**MCF-7 breast cancer cells co-cultured with human neural progenitor cells versus grown alone as spheroids (rows 1–177 of 1419)**

MCF-7 is an oestrogen-receptor-positive luminal breast cancer cell line. The cells were grown for a week as 3D spheroids in a serum-free mammary medium, either alone or mixed with neural progenitor cells. The progenitors were derived from human embryonic stem cells and were added at a fifth of the cancer-cell number. Before collection, doxycycline was added to switch on a GFP label in the progenitors, and the cancer cells were then recovered by flow-cytometric sorting. The comparison looks at how co-culture with neural progenitors alters the cancer-cell proteome.

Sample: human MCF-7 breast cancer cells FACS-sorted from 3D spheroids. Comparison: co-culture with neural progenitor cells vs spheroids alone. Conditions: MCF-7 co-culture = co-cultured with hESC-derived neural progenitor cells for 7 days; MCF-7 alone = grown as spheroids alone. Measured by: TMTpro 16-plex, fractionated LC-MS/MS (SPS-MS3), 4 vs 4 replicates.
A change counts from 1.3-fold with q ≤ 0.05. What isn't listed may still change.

Of 6017 proteins tested, 689 were higher and 730 lower in “MCF-7 co-culture” than in “MCF-7 alone”.

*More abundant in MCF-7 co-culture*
Superoxide dismutase [Cu-Zn] (SOD1) [P00441]: 11-fold, 4/4 agree; Alpha-1-antichymotrypsin (SERPINA3) [P01011]: 7.6-fold, 4/4 agree; Phospholipase B-like 1 (PLBD1) [Q6P4A8]: 7.4-fold, 4/4 agree; Mitochondrial intermembrane space import and assembly protein 40 (CHCHD4) [Q8N4Q1]: 6.4-fold, 3/3 agree; Mannosyl-oligosaccharide 1,2-alpha-mannosidase IC (MAN1C1) [Q9NR34]: 6-fold, 3/3 agree; Protein dispatched homolog 2 (DISP2) [A7MBM2]: 5.7-fold, 3/3 agree; Prothymosin alpha (PTMA) [P06454]: 5.6-fold, 4/4 agree; 1-aminocyclopropane-1-carboxylate synthase-like protein 1 (ACCS) [Q96QU6]: 5.3-fold, 3/3 agree; Transcription elongation factor A protein-like 3 (TCEAL3) [Q969E4]: 4.6-fold, 3/3 agree; Sedoheptulokinase (SHPK) [Q9UHJ6]: 4.1-fold, 4/4 agree; Epithelial cell adhesion molecule (EPCAM) [P16422]: 4-fold, 3/3 agree; Parathymosin (PTMS) [P20962]: 4-fold, 4/4 agree; Methanethiol oxidase (SELENBP1) [Q13228]: 4-fold, 4/4 agree; Transmembrane protein 205 (TMEM205) [Q6UW68]: 3.8-fold, 4/4 agree; Acetyl-coenzyme A synthetase 2-like, mitochondrial (ACSS1) [Q9NUB1]: 3.5-fold, 4/4 agree; Alpha-L-iduronidase (IDUA) [P35475]: 3.4-fold, 4/4 agree; Estrogen receptor (ESR1) [P03372]: 3.4-fold, 3/3 agree.
Coordinator of PRMT5 and differentiation stimulator (COPRS) [Q9NQ92]: 3.3-fold, 3/3 agree; Calcium-binding protein 39-like (CAB39L) [Q9H9S4]: 3.3-fold, 4/4 agree; Beta-mannosidase (MANBA) [O00462]: 3.3-fold, 4/4 agree; Zinc transporter ZIP6 (SLC39A6) [Q13433]: 3.3-fold, 3/3 agree; Paraneoplastic antigen Ma2 (PNMA2) [Q9UL42]: 3.3-fold, 3/3 agree; Cip1-interacting zinc finger protein (CIZ1) [Q9ULV3]: 3.2-fold, 4/4 agree; Nucleolar protein 3 (NOL3) [O60936]: 3.2-fold, 4/4 agree; Annexin A4 (ANXA4) [P09525]: 3.2-fold, 4/4 agree; Endosome/lysosome-associated apoptosis and autophagy regulator 1 (ELAPOR1) [Q6UXG2]: 3.1-fold, 4/4 agree; Transcription elongation factor A protein-like 1 (TCEAL1) [Q15170]: 3.1-fold, 3/3 agree; Fructose-1,6-bisphosphatase isozyme 2 (FBP2) [O00757]: 3-fold, 4/4 agree; 2'-5'-oligoadenylate synthase 1 (OAS1) [P00973]: 3-fold, 3/3 agree; Ferritin heavy chain (FTH1) [P02794]: 2.9-fold, 4/4 agree; Thiosulfate sulfurtransferase (TST) [Q16762]: 2.9-fold, 4/4 agree; Bromodomain-containing protein 3 (BRD3) [Q15059]: 2.9-fold, 4/4 agree; Nucleolar transcription factor 1 (UBTF) [P17480]: 2.8-fold, 4/4 agree; Serpin B6 (SERPINB6) [P35237]: 2.8-fold, 4/4 agree.
Trafficking protein particle complex subunit 2 (TRAPPC2) [P0DI81]: 2.8-fold, 3/3 agree; Calmodulin-2 (CALM2) [P0DP24]: 2.8-fold, 4/4 agree; Protein disulfide isomerase CRELD2 (CRELD2) [Q6UXH1]: 2.8-fold, 3/3 agree; Epithelial discoidin domain-containing receptor 1 (DDR1) [Q08345]: 2.7-fold, 4/4 agree; Transcription factor A, mitochondrial (TFAM) [Q00059]: 2.7-fold, 4/4 agree; Kunitz-type protease inhibitor 1 (SPINT1) [O43278]: 2.7-fold, 3/3 agree; High mobility group protein B1 (HMGB1) [P09429]: 2.7-fold, 4/4 agree; Copine-8 (CPNE8) [Q86YQ8]: 2.7-fold, 3/3 agree; Putative heat shock protein HSP 90-beta 4 (HSP90AB4P) [Q58FF6]: 2.6-fold, 4/4 agree; High mobility group protein B2 (HMGB2) [P26583]: 2.6-fold, 4/4 agree; Probable U3 small nucleolar RNA-associated protein 11 (UTP11) [Q9Y3A2]: 2.6-fold, 3/3 agree; Spermatogenesis-associated protein 20 (SPATA20) [Q8TB22]: 2.6-fold, 4/4 agree; Clusterin (CLU) [P10909]: 2.6-fold, 4/4 agree; Fructose-1,6-bisphosphatase 1 (FBP1) [P09467]: 2.6-fold, 4/4 agree; Annexin A6 (ANXA6) [P08133]: 2.5-fold, 4/4 agree; Arginine/serine-rich coiled-coil protein 2 (RSRC2) [Q7L4I2]: 2.5-fold, 4/4 agree; Hepatoma-derived growth factor-related protein 3 (HDGFL3) [Q9Y3E1]: 2.5-fold, 4/4 agree.
Interferon-induced transmembrane protein 3 (IFITM3) [Q01628]: 2.5-fold, 3/3 agree; SRSF protein kinase 1 (SRPK1) [Q96SB4]: 2.5-fold, 4/4 agree; Beta-crystallin A4 (CRYBA4) [P53673]: 2.5-fold, 3/3 agree; Mitochondrial fission regulator 1-like (MTFR1L) [Q9H019]: 2.5-fold, 3/3 agree; Lysosomal phospholipase A and acyltransferase (PLA2G15) [Q8NCC3]: 2.5-fold, 4/4 agree; PAXIP1-associated glutamate-rich protein 1 (PAGR1) [Q9BTK6]: 2.5-fold, 4/4 agree; Calcyphosin (CAPS) [Q13938]: 2.5-fold, 3/3 agree; STE20-related kinase adapter protein alpha (STRADA) [Q7RTN6]: 2.4-fold, 3/3 agree; Rab-like protein 3 (RABL3) [Q5HYI8]: 2.4-fold, 4/4 agree; Transcription factor GATA-4 (GATA4) [P43694]: 2.4-fold, 3/3 agree; DNA dC->dU-editing enzyme APOBEC-3B (APOBEC3B) [Q9UH17]: 2.4-fold, 3/3 agree; Zinc finger protein 24 (ZNF24) [P17028]: 2.4-fold, 4/4 agree; Uncharacterized bromodomain-containing protein 10 (BRD10) [Q5HYC2]: 2.4-fold, 3/3 agree; CD44 antigen (CD44) [P16070]: 2.4-fold, 4/4 agree; Non-histone chromosomal protein HMG-14 (HMGN1) [P05114]: 2.3-fold, 4/4 agree; Leucine-rich repeat-containing protein 58 (LRRC58) [Q96CX6]: 2.3-fold, 4/4 agree; Membrane-associated progesterone receptor component 1 (PGRMC1) [O00264]: 2.3-fold, 4/4 agree.
Very-long-chain 3-oxoacyl-CoA reductase (HSD17B12) [Q53GQ0]: 2.3-fold, 3/3 agree; Maternal embryonic leucine zipper kinase (MELK) [Q14680]: 2.3-fold, 3/3 agree; DNA repair protein complementing XP-C cells (XPC) [Q01831]: 2.3-fold, 4/4 agree; S-phase kinase-associated protein 1 (SKP1) [P63208]: 2.3-fold, 4/4 agree; Dolichyl-diphosphooligosaccharide--protein glycosyltransferase subunit 1 (RPN1) [P04843]: 2.3-fold, 4/4 agree; Homeobox protein SIX3 (SIX3) [O95343]: 2.3-fold, 3/3 agree; Putative RNA-binding protein Luc7-like 2 (LUC7L2) [Q9Y383]: 2.3-fold, 4/4 agree; Chitinase domain-containing protein 1 (CHID1) [Q9BWS9]: 2.3-fold, 4/4 agree; UDP-N-acetylhexosamine pyrophosphorylase-like protein 1 (UAP1L1) [Q3KQV9]: 2.3-fold, 4/4 agree; Creatine kinase U-type, mitochondrial (CKMT1A) [P12532]: 2.3-fold, 4/4 agree; Very-long-chain (3R)-3-hydroxyacyl-CoA dehydratase 3 (HACD3) [Q9P035]: 2.2-fold, 4/4 agree; Tensin-2 (TNS2) [Q63HR2]: 2.2-fold, 3/3 agree; Histone H1.0 (H1-0) [P07305]: 2.2-fold, 4/4 agree; Lysosomal acid lipase/cholesteryl ester hydrolase (LIPA) [P38571]: 2.2-fold, 4/4 agree; Elongator complex protein 2 (ELP2) [Q6IA86]: 2.2-fold, 4/4 agree; Voltage-dependent calcium channel subunit alpha-2/delta-1 (CACNA2D1) [P54289]: 2.2-fold, 3/3 agree; Lactoylglutathione lyase (GLO1) [Q04760]: 2.2-fold, 4/4 agree.
Copine-3 (CPNE3) [O75131]: 2.2-fold, 4/4 agree; Deoxyribonuclease-2-alpha (DNASE2) [O00115]: 2.2-fold, 4/4 agree; Galectin-3-binding protein (LGALS3BP) [Q08380]: 2.2-fold, 4/4 agree; Transcription factor MafF (MAFF) [Q9ULX9]: 2.2-fold, 3/3 agree.

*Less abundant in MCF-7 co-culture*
Calmodulin regulator protein PCP4 (PCP4) [P48539]: 13-fold, 4/4 agree; NPC intracellular cholesterol transporter 1 (NPC1) [O15118]: 8-fold, 3/3 agree; Thymosin beta-4 (TMSB4X) [P62328]: 6-fold, 4/4 agree; Apoptosis-associated speck-like protein containing a CARD (PYCARD) [Q9ULZ3]: 5.5-fold, 4/4 agree; Filamin A-interacting protein 1-like (FILIP1L) [Q4L180]: 5-fold, 3/3 agree; Protein dpy-30 homolog (DPY30) [Q9C005]: 4.9-fold, 4/4 agree; FLYWCH family member 2 (FLYWCH2) [Q96CP2]: 3.9-fold, 4/4 agree; Zinc finger protein 185 (ZNF185) [O15231]: 3.9-fold, 4/4 agree; Electrogenic aspartate/glutamate antiporter SLC25A12, mitochondrial (SLC25A12) [O75746]: 3.9-fold, 3/3 agree; Pterin-4-alpha-carbinolamine dehydratase (PCBD1) [P61457]: 3.8-fold, 4/4 agree; Neuroendocrine convertase 1 (PCSK1) [P29120]: 3.7-fold, 3/3 agree; Asparagine synthetase [glutamine-hydrolyzing] (ASNS) [P08243]: 3.6-fold, 4/4 agree; RNA-binding protein 38 (RBM38) [Q9H0Z9]: 3.6-fold, 3/3 agree; Thymosin beta-10 (TMSB10) [P63313]: 3.5-fold, 3/3 agree; ASNSD1 upstream open reading frame protein (ASDURF) [L0R819]: 3.3-fold, 4/4 agree; COMM domain-containing protein 8 (COMMD8) [Q9NX08]: 3.3-fold, 3/3 agree; Protein phosphatase 1 regulatory subunit 14B (PPP1R14B) [Q96C90]: 3.2-fold, 4/4 agree; Ras-related and estrogen-regulated growth inhibitor (RERG) [Q96A58]: 3.2-fold, 3/3 agree; Acyl-CoA-binding domain-containing protein 7 (ACBD7) [Q8N6N7]: 3.2-fold, 3/3 agree; ERO1-like protein beta (ERO1B) [Q86YB8]: 3.2-fold, 3/3 agree; Cyclin-dependent kinase inhibitor 1 (CDKN1A) [P38936]: 3.2-fold, 3/3 agree; Calcium-regulated heat-stable protein 1 (CARHSP1) [Q9Y2V2]: 3.1-fold, 4/4 agree; Ladinin-1 (LAD1) [O00515]: 3.1-fold, 4/4 agree; Protein CDV3 homolog (CDV3) [Q9UKY7]: 3-fold, 4/4 agree; Complement C3 (C3) [P01024]: 3-fold, 4/4 agree; Jupiter microtubule associated homolog 2 (JPT2) [Q9H910]: 3-fold, 4/4 agree; Alpha-endosulfine (ENSA) [O43768]: 3-fold, 4/4 agree.
Protein S100-A11 (S100A11) [P31949]: 3-fold, 4/4 agree; SUMO-conjugating enzyme UBC9 (UBE2I) [P63279]: 2.9-fold, 4/4 agree; Galectin-3 (LGALS3) [P17931]: 2.9-fold, 4/4 agree; Protein GREB1 (GREB1) [Q4ZG55]: 2.8-fold, 3/3 agree; Peptidyl-prolyl cis-trans isomerase FKBP2 (FKBP2) [P26885]: 2.8-fold, 4/4 agree; Heat shock protein beta-8 (HSPB8) [Q9UJY1]: 2.8-fold, 3/3 agree; Copper transport protein ATOX1 (ATOX1) [O00244]: 2.8-fold, 4/4 agree; UPF0235 protein C15orf40 (C15orf40) [Q8WUR7]: 2.8-fold, 4/4 agree; Tumor protein D53 (TPD52L1) [Q16890]: 2.7-fold, 4/4 agree; BCL2/adenovirus E1B 19 kDa protein-interacting protein 2 (BNIP2) [Q12982]: 2.7-fold, 3/3 agree; Toll-like receptor 2 (TLR2) [O60603]: 2.7-fold, 3/3 agree; Charged multivesicular body protein 1a (CHMP1A) [Q9HD42]: 2.7-fold, 4/4 agree; Prefoldin subunit 1 (PFDN1) [O60925]: 2.7-fold, 4/4 agree; Radixin (RDX) [P35241]: 2.6-fold, 4/4 agree; BolA-like protein 2 (BOLA2) [Q9H3K6]: 2.6-fold, 4/4 agree; Iron-sulfur cluster co-chaperone protein HscB (HSCB) [Q8IWL3]: 2.6-fold, 3/3 agree; SUZ RNA-binding domain-containing (SZRD1) [Q7Z422]: 2.6-fold, 3/3 agree; Protein FAM107B (FAM107B) [Q9H098]: 2.6-fold, 4/4 agree; Biogenesis of lysosome-related organelles complex 1 subunit 5 (BLOC1S5) [Q8TDH9]: 2.6-fold, 2/2 agree; Epiplakin (EPPK1) [P58107]: 2.6-fold, 4/4 agree; Transmembrane emp24 domain-containing protein 9 (TMED9) [Q9BVK6]: 2.6-fold, 4/4 agree; Amino acid transporter heavy chain SLC3A2 (SLC3A2) [P08195]: 2.5-fold, 4/4 agree; Low molecular weight phosphotyrosine protein phosphatase (ACP1) [P24666]: 2.5-fold, 4/4 agree; Anterior gradient protein 2 homolog (AGR2) [O95994]: 2.5-fold, 4/4 agree; Ubiquitin-like protein 4A (UBL4A) [P11441]: 2.5-fold, 4/4 agree; B-cell lymphoma/leukemia 10 (BCL10) [O95999]: 2.5-fold, 3/3 agree; Prefoldin subunit 6 (PFDN6) [O15212]: 2.5-fold, 4/4 agree.
Tripartite motif-containing protein 16 (TRIM16) [O95361]: 2.5-fold, 4/4 agree; Enhancer of rudimentary homolog (ERH) [P84090]: 2.4-fold, 4/4 agree; Jupiter microtubule associated homolog 1 (JPT1) [Q9UK76]: 2.4-fold, 4/4 agree; 5'-deoxynucleotidase HDDC2 (HDDC2) [Q7Z4H3]: 2.4-fold, 4/4 agree; Probable thioesterase PNKD (PNKD) [Q8N490]: 2.4-fold, 3/3 agree; 60S ribosomal export protein NMD3 (NMD3) [Q96D46]: 2.4-fold, 4/4 agree; Neural cell adhesion molecule L1 (L1CAM) [P32004]: 2.4-fold, 3/3 agree; Ribulose-phosphate 3-epimerase-like protein 1 (RPEL1) [Q2QD12]: 2.4-fold, 3/3 agree; Eukaryotic translation initiation factor 5A-1 (EIF5A) [P63241]: 2.3-fold, 4/4 agree; Protein FAM136A (FAM136A) [Q96C01]: 2.3-fold, 3/3 agree; Non-selective voltage-gated ion channel VDAC3 (VDAC3) [Q9Y277]: 2.3-fold, 4/4 agree; Argininosuccinate synthase (ASS1) [P00966]: 2.3-fold, 4/4 agree; CDGSH iron-sulfur domain-containing protein 1 (CISD1) [Q9NZ45]: 2.3-fold, 3/3 agree; SNARE-associated protein Snapin (SNAPIN) [O95295]: 2.3-fold, 4/4 agree; 28S rRNA (cytosine-C(5))-methyltransferase (NSUN5) [Q96P11]: 2.3-fold, 4/4 agree; Pseudouridine-5'-phosphatase (PUDP) [Q08623]: 2.3-fold, 4/4 agree; Mitochondrial import inner membrane translocase subunit Tim9 (TIMM9) [Q9Y5J7]: 2.3-fold, 3/3 agree; Tyrosine-protein kinase Lyn (LYN) [P07948]: 2.3-fold, 3/3 agree; Ubiquitin-conjugating enzyme E2 L3 (UBE2L3) [P68036]: 2.3-fold, 4/4 agree; Uncharacterized protein C1orf122 (C1orf122) [Q6ZSJ8]: 2.2-fold, 3/3 agree; Sorting nexin-24 (SNX24) [Q9Y343]: 2.2-fold, 4/4 agree; Mapk-regulated corepressor-interacting protein 1 (MCRIP1) [C9JLW8]: 2.2-fold, 3/3 agree; Guanine nucleotide-binding protein G(o) subunit alpha (GNAO1) [P09471]: 2.2-fold, 4/4 agree; Adenosine 5'-monophosphoramidase HINT1 (HINT1) [P49773]: 2.2-fold, 4/4 agree; Dynein light chain 2, cytoplasmic (DYNLL2) [Q96FJ2]: 2.2-fold, 4/4 agree; Transgelin-2 (TAGLN2) [P37802]: 2.2-fold, 4/4 agree; Acylphosphatase-1 (ACYP1) [P07311]: 2.2-fold, 4/4 agree.
Bifunctional 3'-phosphoadenosine 5'-phosphosulfate synthase 2 (PAPSS2) [O95340]: 2.2-fold, 4/4 agree; Retrotransposon Gag-like protein 8C (RTL8C) [A6ZKI3]: 2.2-fold, 4/4 agree; Small ribosomal subunit protein eS21 (RPS21) [P63220]: 2.2-fold, 4/4 agree; Aromatic-L-amino-acid decarboxylase (DDC) [P20711]: 2.1-fold, 3/3 agree; Elongin-B (ELOB) [Q15370]: 2.1-fold, 4/4 agree; Gigaxonin (GAN) [Q9H2C0]: 2.1-fold, 4/4 agree; Small ribosomal subunit protein eS28 (RPS28) [P62857]: 2.1-fold, 4/4 agree.

Co-cultured MCF-7 cells show higher oestrogen receptor alpha, EpCAM and the zinc transporter ZIP6, suggesting a reinforced luminal epithelial state. The CDK inhibitor p21 (CDKN1A), asparagine synthetase and the thymosins beta-4 and beta-10 are lower. Similar shifts appear in other breast cancer lines co-cultured the same way, but the co-cultures also received doxycycline and involved sorting from mixed spheroids, so not every change need stem from the progenitors themselves.